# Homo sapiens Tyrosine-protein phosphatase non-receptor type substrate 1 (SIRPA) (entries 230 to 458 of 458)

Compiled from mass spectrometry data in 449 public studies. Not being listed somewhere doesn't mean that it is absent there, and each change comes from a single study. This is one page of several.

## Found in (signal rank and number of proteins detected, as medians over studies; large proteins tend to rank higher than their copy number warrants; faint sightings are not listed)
• bladder cancer cell lines [rank 3300 of 4900 (1 study)]
• DAOY cells [rank 3900 of 7000 (1 study)]
• iPSC-derived neural cells [rank 4300 of 8300 (1 study)]
• A549-hACE2 cells (Homo sapiens with Severe acute respiratory syndrome coronavirus 2) [rank 3800 of 6700 (1 study)]
• HMC3 cells [rank 4200 of 8100 (2 studies, 3000 to 5400)]
• HT-1080 cells [rank 4300 of 8200 (1 study)]
• DKFZ-BT66 cells [rank 3600 of 5700 (1 study)]
• iPSC-derived neurons [rank 3900 of 6800 (2 studies, 3100 to 4700)]
• left atrium [rank 3500 of 5300 (1 study)]
• cerebral organoids [rank 3700 of 6100 (1 study)]
• HCT116 cells [rank 4200 of 7600 (8 studies, middle half 4000 to 4600)]
• cancer-associated fibroblasts [rank 3800 of 6400 (1 study)]
• pericytes [rank 3900 of 6500 (1 study)]
• choroid plexus organoids [rank 3900 of 6300 (1 study)]
• kidney tubules [rank 3400 of 5000 (1 study)]
• brain microvascular endothelial cells [rank 4000 of 6500 (2 studies, 3300 to 4700)]
• PEO1 cells [rank 3900 of 6300 (1 study)]
• Huh7 cells (Homo sapiens with MERS coronavirus) [rank 4100 of 6900 (1 study)]
• colon goblet cells [rank 4200 of 6800 (1 study)]
• RKO cells [rank 4400 of 7300 (1 study)]
• fibroblasts (Homo sapiens with Murine respirovirus) [rank 4500 of 7300 (1 study)]
• colon organoids [rank 4500 of 7500 (1 study)]
• placenta barrier model [rank 4400 of 7000 (1 study)]
• myocardium [rank 4100 of 6000 (1 study)]
• transplanted colon organoids [rank 4400 of 6700 (1 study)]
• 293T cells (Homo sapiens with Severe acute respiratory syndrome coronavirus 2) [rank 4700 of 7600 (1 study)]
• 293T cells [rank 4700 of 7600 (1 study)]
• cholangiocytes [rank 4700 of 7500 (1 study)]
• ovarian tumor [rank 4800 of 7700 (2 studies, 4300 to 5200)]
• Hep3B2.1-7 cells [rank 4500 of 6600 (1 study)]
• THP-1 macrophages (Homo sapiens with Vaccinia virus) [rank 4700 of 7200 (1 study)]
• embryoid bodies [rank 4800 of 7200 (1 study)]
• medulloblastoma [rank 5200 of 8200 (1 study)]
• medulloblastoma tumor [rank 5200 of 8300 (1 study)]
• HEK293 cells [rank 4900 of 7300 (6 studies, 1700 to 6400)]
• cultured breast cell line [rank 4800 of 6900 (1 study)]
• articular chondrocytes [rank 5000 of 7200 (1 study)]
• iPSC-derived retinal pigment epithelium [rank 5200 of 7600 (1 study)]
• HT-29 cells [rank 5200 of 7500 (1 study)]
• T-REx-293 cells [rank 6200 of 8900 (1 study)]

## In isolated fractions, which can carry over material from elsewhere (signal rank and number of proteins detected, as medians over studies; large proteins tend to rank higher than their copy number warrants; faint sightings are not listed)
• monocytes, cell surface [rank 16 of 500 (1 study)]
• HF-TERT fibroblasts, cell surface (Homo sapiens with human cytomegalovirus) [rank 38 of 1700 (1 study)]
• CD14+ monocytes, cell surface [rank 23 of 500 (1 study)]
• hippocampus, RIPA buffer extract [rank 71 of 4200 (1 study)]
• middle frontal gyrus, membranes [rank 78 of 1700 (1 study)]
• brain white matter, myelin [rank 150 of 4600 (1 study)]
• THP-1 cells, cell surface [rank 58 of 540 (1 study)]
• prefrontal cortex, extracellular vesicles [rank 80 of 820 (1 study)]
• white matter, extracellular vesicles [rank 180 of 3500 (1 study)]
• HFFF-TERT fibroblasts, cell surface [rank 140 of 1900 (2 studies, 100 to 170)]
• caudate nucleus, extracellular vesicles [rank 98 of 840 (1 study)]
• N/TERT keratinocytes, cell surface [rank 190 of 2800 (1 study)]
• EBV B lymphoblastoid cells, cell surface [rank 180 of 2700 (1 study)]
• cerebrospinal fluid, depleted of abundant proteins [rank 100 of 750 (3 studies, 91 to 120)]
• bronchoalveolar lavage fluid, depleted of abundant proteins [rank 100 of 720 (1 study)]
• angular gyrus, Sarkosyl-soluble fraction [rank 260 of 4000 (1 study)]
• frontal cortex, aggregate-depleted supernatant [rank 170 of 1500 (1 study)]
• hippocampus, extracellular vesicles [rank 130 of 870 (1 study)]
• B cells, cell surface (Homo sapiens with Human gammaherpesvirus 4) [rank 100 of 410 (1 study)]
• SEM cells, cell surface [rank 250 of 2400 (1 study)]
• blood plasma, depleted of abundant proteins [rank 160 of 860 (4 studies, 160 to 410)]
• Brodmann area 39 cortex, sarkosyl-insoluble fraction [rank 200 of 1200 (1 study)]
• Ewing sarcoma xenograft tumors, plasma membrane (Homo sapiens with Mus musculus) [rank 260 of 1800 (1 study)]
• frontal cortex, high-speed pellet [rank 210 of 1100 (1 study)]
• frontal cortex, extracellular matrix [rank 200 of 900 (1 study)]
• hippocampus, lysis buffer extract [rank 430 of 4300 (1 study)]
• keratinocytes, culture medium [rank 220 of 1200 (1 study)]
• cerebrospinal fluid, bead-enriched fraction [rank 260 of 1500 (1 study)]
• HBEC34-KT cells, culture medium [rank 260 of 1400 (1 study)]
• amniotic fluid, extracellular vesicles [rank 460 of 4100 (2 studies, 320 to 600)]
• A549 cells, culture medium [rank 290 of 1400 (1 study)]
• MIA PaCa-2 cells, cell surface [rank 280 of 1300 (1 study)]
• angular gyrus, sarkosyl-insoluble fraction [rank 820 of 7500 (1 study)]
• T128 cells, cell surface [rank 510 of 2800 (1 study)]
• nasal epithelial cells, mucus [rank 620 of 4000 (1 study)]
• HaCaT cells, cell surface [rank 320 of 1100 (1 study)]
• myoblasts, membranes [rank 570 of 3000 (1 study)]
• A549 cells, early endosomes (Homo sapiens with Influenza A virus) [rank 900 of 7400 (1 study)]
• retina, RIPA buffer extract [rank 720 of 4600 (1 study)]
• brain, sarkosyl-insoluble fraction [rank 540 of 2500 (1 study)]
• A549 cells, late endosomes (Homo sapiens with Influenza A virus) [rank 960 of 7200 (1 study)]
• PLB-985 cells, extracellular vesicles (Homo sapiens with Aspergillus fumigatus) [rank 440 of 1500 (1 study)]
• MRC-5 cells, membranes [rank 620 of 2800 (1 study)]
• metastatic melanoma tissue, extracellular vesicles [rank 990 of 6000 (1 study)]
• MOLM-14 cells, extracellular vesicles [rank 710 of 2800 (1 study)]
• bronchial epithelial cells, mucus [rank 890 of 4000 (1 study)]
• REH cells, cell surface [rank 680 of 2300 (1 study)]
• plasma cells, cell surface [rank 940 of 3500 (1 study)]
• cerebral cortex, microvessels [rank 1300 of 6100 (1 study)]
• U2OS cells, mitochondrial membranes [rank 1000 of 3600 (1 study)]

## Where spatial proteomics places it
• plasma membrane [U2OS cells, Flp-In 293 cells, MRC-5 cells, HFFF2 cells, fibroblasts, SGBS adipocytes, THP-1 cells, iNeurons, A549 cells]

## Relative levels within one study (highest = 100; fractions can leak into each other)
• kidney cancer cell lines 100, thyroid cancer cells 94, biliary tract cancer cell lines 84, autonomic ganglia cancer cell lines 77, down to large intestine cancer cell lines 10
• HCC1569 cells 100, BT-549 cells 62, HCC1937 cells 46, HCC1954 cells 28, down to SK-BR-3 cells 10
• HCC38 cells 100, SUM149PT cells 53, MDA-MB-157 cells 45, CAL-51 cells 42, down to MCF7 cells 20
• SUM185PE cells 100, BT-549 cells 92, HCC1937 cells 80, MDA-MB-453 cells 79, down to HCC1599 cells 30
• foreskin fibroblasts 100, embryoid bodies 16, induced pluripotent stem cells 8
• foreskin fibroblasts 100, embryoid bodies 27, embryonic stem cells 26
• foreskin fibroblasts 100, embryonic stem cells 14, embryoid bodies 13
• EBV B lymphoblastoid cells cell surface 100, SEM cells cell surface 55, REH cells cell surface 15, RS4;11 cells cell surface 7
• OCI-AML2 cells 100, U-937 cells 68, MOLM-13 cells 50, SIG-M5 cells 49, down to Kasumi-1 cells 9
• SK-MEL-3 cells 100, SH-4 cells 32, G-361 cells 26, SK-MEL-1 cells 8, down to A375 cells 2
• COG-LL-394h cells 100, COG-LL-355h cells 65, MHH-CALL-4 cells 56, COG-LL-402h cells 52, down to KARPAS-45 cells 5
• stromal vascular fraction 100, white adipose tissue 65, adipocytes 27
• RPE1 cells 100, U2OS cells 80, HCT116 cells 27, HEK293T cells 10
• SNU-387 cells 100, HLE cells 82, HLF cells 37, PH5CH hepatocytes 32, down to Huh7 cells 11
• SNU-387 cells 100, HLE cells 83, HLF cells 37, PH5CM-LTb1 cells 33, down to Huh7 cells 12
• NCI-H1975 cells culture medium 100, NCI-H1437 cells culture medium 41, NCI-H23 cells culture medium 8
• GIN31 cells 100, GIN28 cells 9
• GIN31 cells membranes 100, GIN28 cells membranes 12, GIN8 cells membranes 9, astrocytes membranes 8

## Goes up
• vemurafenib (24 h) vs untreated [human A375 melanoma cells]: 2.2× (n=3)
• EBV infection (2 days) vs uninfected [primary B cells isolated from human peripheral blood and cultured]: 1.5× (n=3)
• EBV infection (4 days) vs uninfected [primary B cells isolated from human peripheral blood and cultured]: 1.8× (n=3)
• EBV infection (7 days) vs uninfected [primary B cells isolated from human peripheral blood and cultured]: 2.4× (n=3)
• EBV infection (14 days) vs uninfected [primary B cells isolated from human peripheral blood and cultured]: 1.9× (n=3)
• BT-549 triple-negative breast cancer cells vs non-tumorigenic MCF-10A cells [human BT-549 breast cancer cells vs human MCF-10A breast epithelial cells]: 5.9× (n=9)
• hESC-macrophage engraftment vs no macrophages, day 3 [engineered cardiac microtissues from human embryonic stem cell-derived cardiomyocytes and fibroblasts]: 2.7× (n=7)
• 1% O2 vs 20% O2 for 7 days [primary human coronary artery endothelial cells cultured for 7 days]: 1.8× (n=5)
• wild-type anastellin (30 µM, 24 h) vs untreated [conditioned basal media from primary human coronary artery smooth muscle cells]: 2.3× (n=3)
• 14 days of differentiation (PBS) vs undifferentiated [human neural stem cells differentiated in culture for 14 days vs human neural stem cells in culture]: 2× (n=3)
• embryoid bodies vs iPSCs [embryoid bodies differentiated from human hi12 iPSCs vs human hi12 induced pluripotent stem cells]: 1.8× (n=3)
• YRDC knockdown vs control knockdown, both in high threonine medium [human GSC456 glioblastoma stem cells]: 1.4× (n=4)
• gefitinib-resistant HCC827/GR vs parental HCC827 [human HCC827 lung adenocarcinoma cells]: quantified only in GR resistant (n=3)
• fludarabine-resistant vs sensitive cells, both with DMSO [human HG-3 chronic lymphocytic leukaemia cells, fludarabine-resistance model 3 (doubling exposure)]: 3.3× (n=4)
• DMAG-17 (3 days) vs untreated [proliferative early-passage human IMR90 lung fibroblasts]: 1.7× (n=3)
• Ngn2-induced neurons (18 days) vs hiPSCs [human hiPSC-derived Ngn2-induced neurons vs human hiPSCs]: 10× (n=2)
• day 2 vs day 0 of neuronal differentiation [H9 human embryonic stem cells differentiating into induced neurons by NGN2 induction]: 1.8× (n=2)
• day 4 vs day 0 of neuronal differentiation [H9 human embryonic stem cells differentiating into induced neurons by NGN2 induction]: 1.7× (n=2)
• day 6 vs day 0 of neuronal differentiation [H9 human embryonic stem cells differentiating into induced neurons by NGN2 induction]: 2.4× (n=2)
• day 8 vs day 0 of neuronal differentiation [H9 human embryonic stem cells differentiating into induced neurons by NGN2 induction]: 1.8× (n=2)
• day 10 vs day 0 of neuronal differentiation [H9 human embryonic stem cells differentiating into induced neurons by NGN2 induction]: 1.6× (n=2)
• day 14 of neuronal induction vs undifferentiated iPSCs [human iPSC-derived cells carrying doxycycline-inducible NGN2, cultured feeder-free]: 2.3× (n=3)
• aneurysm tissue without thrombus vs control aorta [infrarenal abdominal aorta tissue from human adults]: 1.8× (n=5)
• passage 0 vs day 17 of differentiation [human induced pluripotent stem cells differentiated into keratinocytes in culture]: 2.7× (n=5)
• day 17 of differentiation vs day 0 iPSCs [human Ff-I01 iPSCs differentiated into hepatocyte-like cells in 2D culture]: 6.8× (n=2)
• day 21 of differentiation vs day 0 iPSCs [human Ff-I01 iPSCs differentiated into hepatocyte-like cells in 2D culture]: 4.9× (n=3)
• TGF-β1 (72 h) vs untreated [culture medium of human kidney PDGFRβ+ mesenchymal cells]: 1.4× (n=3)
• TGF-β1 (96 h) vs untreated [culture medium of human kidney PDGFRβ+ mesenchymal cells]: 1.4× (n=3)
• TGFb vs serum-free medium alone [human LX2 hepatic stellate cells]: 1.6× (n=3)
• TGF-β1 vs untreated [human LX-2 hepatic stellate cell line lysates]: 2.1× (n=6)
• TGF-β1 vs untreated [conditioned medium of human LX-2 hepatic stellate cell line]: 2.1× (n=4)
• CTCF degradation by IAA (48 h) vs untreated [human SEM B-cell acute lymphoblastic leukemia cells carrying an auxin-inducible degron on CTCF]: 2.5× (n=3)
• differentiation for 10 days vs undifferentiated, wild type [human SH-SY5Y neuroblastoma cells]: 1.7× (n=3)
• PMA-differentiated M0 macrophages vs undifferentiated THP-1 monocytes [PMA-differentiated human THP-1 macrophages vs human THP-1 cells]: 1.9× (n=3)
• prostratin vs untreated [human U1 promonocytic cells latently infected with HIV-1]: 1.3× (n=3)
• TNF plus Smac mimetic plus IDN-6556 (3 h) vs untreated [culture supernatant of human U937 cells]: 2.7× (n=4)
• TBXT-inhibiting DARPin D4 vs control DARPin E3_5, both with non-targeting sgRNA [human UM-Chor1 chordoma cells expressing Cas9]: 1.6× (n=3)

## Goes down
• 22Rv1 prostate cancer cells vs benign RWPE-1 cells, both in MEM [human 22Rv1 prostate cancer cells vs human RWPE-1 benign prostate epithelial cells]: quantified only in RWPE-1 MEM (n=3)
• CR-1-31-B (10 nM, 36 h) vs DMSO [BRAF-inhibitor-resistant human A375R melanoma cells selected with PLX4032]: 1.7× (n=4)
• doxycycline-induced EWSR1-FLI1 knockdown vs untreated [human A673 Ewing sarcoma cells with doxycycline-inducible EWSR1-FLI1 shRNA]: 2.2× (n=3)
• adrenocortical tumour vs normal adrenal tissue [adrenal gland tissue from children]: 2.7× (n=32)
• term vs second trimester gestation [extracellular vesicles isolated from human amniotic fluid]: 4.9× (n=6)
• osteogenic induction for 14 days vs growth medium (day 0), mock control cells [human ASC/TERT1 adipose-derived mesenchymal stem cells carrying an empty vector]: 5.7× (n=3)
• chronic granulomatous disease vs healthy [purified blood neutrophil granulocytes from humans]: 1.6× (n=5)
• triple-negative breast tumor vs matched adjacent non-tumor tissue [surgically resected breast tissue from patients with triple-negative breast cancer]: 2.1× (n=9)
• rosiglitazone vs solvent control [adipocytes differentiated in culture from stromal vascular fraction cells of human subcutaneous adipose tissue]: 3.6× (n=7)
• doxycycline-induced EWSR1-FLI1 knockdown vs untreated [human EW-1 Ewing sarcoma cells with doxycycline-inducible EWSR1-FLI1 shRNA]: 2× (n=3)
• BRG1 knockout after 8 months vs early time point [human HCT116 colorectal cancer cells]: 1.3× (n=2)
• auxin-induced UPF1 depletion (24 h) vs DMSO [human HCT116 cells with auxin-inducible degron-tagged UPF1]: 1.6× (n=4)
• COX6B1 knockout vs wild type [human HEK293 cells]: 2× (n=3)
• vaccinia virus infection (18 h) vs mock [human HFFF-TERT fibroblasts, cell-surface glycoprotein enrichment]: 1.8× (n=2)
• HCMV lacking UL148 and UL148D vs wild-type HCMV [cell surface of human HF-TERT fibroblasts infected with HCMV for 72 h]: 2.8× (n=2)
• MERS-CoV infection (24 h) vs mock [human Huh7 hepatoma cells]: 1.7× (n=3)
• replicative senescent vs proliferative [NP-40-soluble fraction of human IMR90 lung fibroblasts]: 1.8× (n=4)
• replicative senescent vs proliferative, both ATP-supplemented [NP-40-soluble fraction of human IMR90 lung fibroblasts]: 1.8× (n=4)
• replicative senescent vs proliferative [total lysate of human IMR90 lung fibroblasts]: 1.6× (n=4)
• replicative senescence vs proliferative, both treated with 8 uM Bortezomib for 4 h [human IMR90 lung fibroblasts]: 1.5× (n=4)
• day 4 of differentiation vs day 0 iPSCs [human Ff-I01 iPSCs differentiated into hepatocyte-like cells in 2D culture]: 2× (n=2)
• day 11 of differentiation vs day 0 iPSCs [human Ff-I01 iPSCs differentiated into hepatocyte-like cells in 2D culture]: 1.7× (n=3)
• chronic BRAF-inhibitor resistant vs parental, both DMSO-treated [human K029A melanoma cells]: 19× (n=3)
• differentiation day 1 (24 h) vs proliferating myoblasts (day -1) [immortalized human KM155C25 skeletal muscle satellite cells]: 1.3× (n=3)
• differentiation day 2 (48 h) vs proliferating myoblasts (day -1) [immortalized human KM155C25 skeletal muscle satellite cells]: 1.8× (n=3)
• differentiation day 3 (72 h) vs proliferating myoblasts (day -1) [immortalized human KM155C25 skeletal muscle satellite cells]: 2.2× (n=3)
• differentiation day 4 (96 h) vs proliferating myoblasts (day -1) [immortalized human KM155C25 skeletal muscle satellite cells]: 2.3× (n=3)
• LNCaP prostate cancer cells vs benign RWPE-1 cells, both in MEM [human LNCaP prostate cancer cells vs human RWPE-1 benign prostate epithelial cells]: quantified only in RWPE-1 MEM (n=3)
• 100 nM crenolanib vs DMSO control [extracellular vesicles secreted by human MOLM-14 acute myeloid leukemia cells]: 1.3× (n=3)
• M2a (M-CSF, then IL-4 and IL-13) vs M1 (GM-CSF, then LPS and IFN-γ) [primary human monocyte-derived macrophages differentiated in vitro from blood CD14+ monocytes]: 2× (n=4)
• M2c (M-CSF, then IL-10) vs M1 (GM-CSF, then LPS and IFN-γ) [primary human monocyte-derived macrophages differentiated in vitro from blood CD14+ monocytes]: 3.2× (n=4)
• compound T (48 h) vs DMSO [human PC3 cells]: 2.3× (n=3)
• doxycycline-induced EWSR1-FLI1 knockdown vs untreated [human RD-ES Ewing sarcoma cells with doxycycline-inducible EWSR1-FLI1 shRNA]: 1.6× (n=3)
• day 3 vs day 0 of neuronal induction, 2D culture [human ReNcell neural stem cells differentiated into neurons]: 1.6× (n=2)
• day 8 vs day 0 of neuronal induction, 2D culture [human ReNcell neural stem cells differentiated into neurons]: 1.6× (n=2)
• day 18 vs day 0 of neuronal induction, 2D culture [human ReNcell neural stem cells differentiated into neurons]: 1.5× (n=2)
• rosiglitazone vs DMSO (8 days) [in vitro differentiated human SGBS adipocytes]: 1.8× (n=3)
• 10 µM TBBPS vs DMSO (8 days) [in vitro differentiated human SGBS adipocytes]: 1.7× (n=4)
• 10 µM TCBPS vs DMSO (8 days) [in vitro differentiated human SGBS adipocytes]: 1.5× (n=4)
• doxycycline-induced EWSR1-FLI1 knockdown vs untreated [human SK-ES-1 Ewing sarcoma cells with doxycycline-inducible EWSR1-FLI1 shRNA]: 2.6× (n=3)
• semantic dementia vs non-demented controls [laser-microdissected grey matter of temporal cortex from human post-mortem brain]: 1.6× (n=22)
• MVA infection (12 h) vs mock-infected (12 h) [PMA-differentiated human THP-1 macrophages]: 1.4× (n=2)
• MVA infection with cytosine arabinoside (12 h) vs mock-infected (12 h) [PMA-differentiated human THP-1 macrophages]: 1.5× (n=2)
• heat-inactivated MVA (12 h) vs mock-infected (12 h) [PMA-differentiated human THP-1 macrophages]: 1.5× (n=2)
• DON vs untreated [human U1 promonocytic cells latently infected with HIV-1]: 1.6× (n=3)
• DON plus prostratin vs untreated [human U1 promonocytic cells latently infected with HIV-1]: 1.8× (n=3)
• temozolomide for 6 days vs untreated [human U251 glioblastoma cells under continuous temozolomide treatment]: 1.5× (n=5)
• temozolomide for 21 days vs untreated [human U251 glioblastoma cells under continuous temozolomide treatment]: 1.8× (n=5)
• TNF plus Smac mimetic plus IDN-6556 (7 h) vs untreated [culture supernatant of human U937 cells]: 2.3× (n=4)
• IDN-6556 added to TNF plus Smac mimetic (7 h) [culture supernatant of human U937 cells]: 5× (n=4)
• DON plus prostratin vs untreated [human U937 promonocytic cells]: 1.3× (n=3)
• CKD stage 5 vs healthy controls [urine of adult people]: 5.7× (n=6)
• CKD stage 5 vs CKD stage 1 [urine of adult people]: 3.6× (n=9)
• recipients 4 weeks after transplantation vs donors before transplantation [urine of people in living kidney transplantation]: 1.7× (n=23)

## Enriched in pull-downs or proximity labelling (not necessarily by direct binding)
• biotin-labelled surface pull-down vs no-biotin control [surface-biotinylated proteins from immortalized human astrocyte cell line]: quantified only in Astro biotin (n=3)
• anti-PD-L1 proximity biotinylation pull-down vs IgG1 isotype control [streptavidin pull-downs of surface proximity-biotinylated proteins from human BLM melanoma cells]: 3× (n=3)
• biotin-labelled surface pull-down vs no-biotin control [surface-biotinylated proteins from human NCH82 glioblastoma cells]: quantified only in NCH82 biotin (n=3)
• biotin-labelled surface pull-down vs no-biotin control [surface-biotinylated proteins from human U-87 MG glioblastoma cells]: quantified only in U87 biotin (n=3)
• surface-biotinylated capture vs control capture, normoxia [streptavidin pull-downs from human U87MG glioma cells]: 8.6× (n=3)
• surface-biotinylated capture vs control capture, hypoxia [streptavidin pull-downs from human U87MG glioma cells]: 10× (n=3)

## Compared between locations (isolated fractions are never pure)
• primary adipocytes vs stromal vascular fraction [Homo sapiens]: 3.7× lower (n=7)
• density fraction 4 (endo-lysosomal-enriched EVs) vs fraction 1 (plasma membrane-enriched EVs) [extracellular vesicles isolated by density gradient from postmortem brain tissue of individuals with Alzheimer's disease]: 2× lower (n=8)
• density fraction 8 vs fraction 1 [extracellular vesicles isolated by density gradient from postmortem brain tissue of individuals with Alzheimer's disease]: 3.5× lower (n=5)
• artery vs adjacent parenchyma, non-demented control [Homo sapiens]: 2.5× lower (n=4)
• isolated cerebral vessels vs bulk cortical tissue [cortical brain tissue of healthy adult humans]: 14× lower (n=4)
• cerebrospinal fluid vs blood plasma, medulloblastoma patients [Homo sapiens extracellular vesicles]: 9.1× higher (n=3)
• cultured fibroblasts vs cultured keratinocytes [Homo sapiens]: 5.9× higher (n=5)
• fibroblasts vs iPSCs [Homo sapiens]: 12× higher (n=3)
• foreskin fibroblasts vs H9 embryonic stem cells [Homo sapiens]: 3.8× higher (n=3)
• foreskin fibroblasts vs HS980 embryonic stem cells [Homo sapiens]: 7.2× higher (n=3)
• HepG2 cells vs PH5CH hepatocytes [Homo sapiens]: 1.9× lower (n=3)
• RS4;11 B-ALL cells vs EBV B lymphoblastoid cells [Homo sapiens cell surface]: 11× lower (n=3)
• extracellular vesicles vs whole cell lysate [Homo sapiens trophectoderm stem cells]: quantified only in EVs (n=6)

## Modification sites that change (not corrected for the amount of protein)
• S407 phosphorylation (P78324): USP7 inhibitor (2 h) vs untreated [human retinal pigment epithelial cells]: 1.3× lower (n=3)
• S407 phosphorylation (P78324): USP7 inhibitor (4 h) vs untreated [human retinal pigment epithelial cells]: 1.7× lower (n=2)
• S407 phosphorylation (P78324): okadaic acid vs untreated [human retinal pigment epithelial cells]: 1.7× lower (n=3)
• Y429 phosphotyrosine (P78324): BTK L528W vs wild-type BTK, both DMSO-treated [human TMD8 lymphoma cells expressing BTK]: 1.6× higher (n=2)
• Y429 phosphotyrosine (P78324): pirtobrutinib vs DMSO in wild-type BTK cells [human TMD8 lymphoma cells expressing BTK]: 3× higher (n=2)
• Y429 phosphotyrosine (P78324): pirtobrutinib vs DMSO in BTK L528W cells [human TMD8 lymphoma cells expressing BTK]: 1.7× higher (n=3)
• Y496 phosphorylation (P78324): 10% serum (10 min) vs untreated [human cardiac myocytes (HCM) in culture]: 9.9× lower (n=4)
• Y496 phosphorylation (P78324): osimertinib-resistant AZR3 vs sensitive parental, both DMSO-treated [human H1975 lung adenocarcinoma cells]: 1.7× lower (n=3)
• Y496 phosphorylation (P78324): osimertinib-resistant AZR4 vs sensitive parental, both DMSO-treated [human H1975 lung adenocarcinoma cells]: 3.4× lower (n=3)
• Y496 tyrosine phosphorylation (P78324): 3-IB-PP1 (15 min) vs DMSO [human TMD8 B-cell lymphoma cells expressing analog-sensitive CSK-T266G]: 6× higher (n=2)